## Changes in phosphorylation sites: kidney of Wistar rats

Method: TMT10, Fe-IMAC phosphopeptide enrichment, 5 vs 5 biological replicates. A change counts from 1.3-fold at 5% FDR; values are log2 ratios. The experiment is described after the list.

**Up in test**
- Lmod1 S503 Leiomodin-1 [A0A0G2K0D3] | +2.0
- Mia2 S543 MIA SH3 domain ER export factor 2 [D3ZHI1] | +1.5
- Atxn2l S681 Atxn2l protein [B3DMA1] | +1.5
- Limch1 S758 LIM and calponin homology domains 1 [F1M392] | +1.3
- Fzd6 S689 Frizzled-6 [G3V6L1] | +1.2
- Ralgapa2 S765 Ral GTPase-activating protein subunit alpha-2 [P86411] | +1.1
- Inpp5j S320 Phosphatidylinositol 4,5-bisphosphate 5-phosphatase A [Q9JMC1] | +1.0
- Dph1 S418 2-(3-amino-3-carboxypropyl)histidine synthase subunit 1 [B2RYK2] | +0.9
- Aqp2 S261 Aquaporin-2 [P34080] | +0.9
- Mprip S306 Myosin phosphatase Rho-interacting protein [Q9ERE6] | +0.8
- Camsap3 S1094 Calmodulin regulated spectrin-associated protein family, member 3 [A0A0G2K5C0] | +0.8
- Mast2 S1469 [D3ZAR2] | +0.8
- Shroom2 S152 Protein Shroom2 [Q7TP36] | +0.8
- Tsc22d4 S165 TSC22 domain family protein 4 [Q3B8N7] | +0.7
- Stk10 S417 Serine/threonine-protein kinase 10 [E9PTG8] | +0.7
- Brd8 S284 Bromodomain-containing protein 8 [A0A0G2JWN9] | +0.7
- A0JPQ1 S209 Uncharacterized protein C7orf57 homolog | +0.6
- Ncor2 S1028 Nuclear receptor co-repressor 2 [A0A0G2JU91] | +0.6
- Pi4ka S250 Phosphatidylinositol 4-kinase alpha [O08662] | +0.6
- Trappc12 S232 Trafficking protein particle complex subunit 12 [D3ZE49] | +0.6
- Akap2 S120 A-kinase anchor protein 2 [F1LPQ9] | +0.6
- Mef2d S192 Myocyte-specific enhancer factor 2D [O89038] | +0.6
- Map1b T1781 Microtubule-associated protein 1B [P15205] | +0.6
- Vgll4 S58 [Q5BJP0] | +0.5
- Tbc1d17 S112 [B1H264] | +0.5
- Usp24 S81 Ubiquitin carboxyl-terminal hydrolase [F1LSM0] | +0.5
- Hivep2 S565 Human immunodeficiency virus type I enhancer-binding protein 2 homolog [Q00900] | +0.5
- Ncor2 S1183 Nuclear receptor co-repressor 2 [A0A0G2JU91] | +0.4
- Stim2 S28 Stromal interaction molecule 2 [D4A5X1] | +0.4

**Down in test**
- Hmbox1 S170 Homeobox-containing protein 1 [D3ZER1] | -2.2
- Cntrl T587 Centriolin [A0A1B0GWU0] | -2.2
- Slc8a1 S282 Sodium/calcium exchanger 1 [Q01728] | -1.7
- Hmbox1 S171 Homeobox-containing protein 1 [D3ZER1] | -1.6
- Synpo2l T713 Synaptopodin 2-like [D3ZZ68] | -1.3
- Pld1 Y420 Phospholipase D1 [P70496] | -1.0
- Iqsec1 S416 IQ motif and SEC7 domain-containing protein 1 [A0A0G2JUG7] | -0.8
- Kcnj16 S363 Inward rectifier potassium channel 16 [P52191] | -0.8
- Slc8a1 S389 Sodium/calcium exchanger 1 [Q01728] | -0.8
- Mycbp2 S2689 [D4A2D3] | -0.8
- Dennd4b S732 DENN domain containing 4B [F1LTT7] | -0.7
- Bmp2k S619 BMP-2 inducible kinase [F1M7M4] | -0.7
- Hspa12b S25 Heat shock protein family A (Hsp70) member 12B [D3ZVM5] | -0.7
- Palld S250 Palladin [F1M265] | -0.6
- Tceal5 S23 Transcription elongation factor A like 5 [M0RDJ7] | -0.6
- Fga S526 Fibrinogen alpha chain [P06399] | -0.5
- Ppm1h T113 Protein phosphatase 1H [Q5M821] | -0.5
- Acin1 S479 Apoptotic chromatin condensation inducer in the nucleus [E9PST5] | -0.5
- Trappc14 S495 Trafficking protein particle complex subunit 14 [A0A0G2KAX2] | -0.5
- Il18 S50 Interleukin-18 [P97636] | -0.5
- Map4 S522 Microtubule-associated protein 4 [Q5M7W5] | -0.5
- Akap2 S758 A-kinase anchor protein 2 [F1LPQ9] | -0.4
- Htatsf1 S716 17S U2 SnRNP complex component HTATSF1 [D4A997] | -0.4
- Enah S464 Protein enabled homolog [Q5XHX3] | -0.4
- Cast S57 Calpastatin [P27321] | -0.4
- Ppm1h S123 Protein phosphatase 1H [Q5M821] | -0.4
- Fga S394 Fibrinogen alpha chain [P06399] | -0.4

What differed: tacrolimus vs DMSO/PEG vehicle. Wistar rats received tacrolimus (FK506) or its DMSO/PEG vehicle continuously by subcutaneous osmotic minipump, and whole kidneys were taken after about 3 weeks. Tacrolimus binds FKBP12 and the complex inhibits the phosphatase calcineurin, the same target blocked by cyclosporine A through a different binding protein. Phosphopeptides were enriched from kidney digests, so each row is one phosphorylated residue.

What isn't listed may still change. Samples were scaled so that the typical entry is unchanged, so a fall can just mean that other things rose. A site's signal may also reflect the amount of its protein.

Sites gaining phosphate include Lmod1 S503 and Limch1 S758 on actin-binding proteins, Mia2 and Tsc22d4 sites, and aquaporin-2 S261 in collecting-duct cells. Sodium/calcium exchanger Slc8a1 sites and two adjacent Hmbox1 sites fall. Whole kidney mixes many cell types, and site levels are not corrected for changes in protein amount.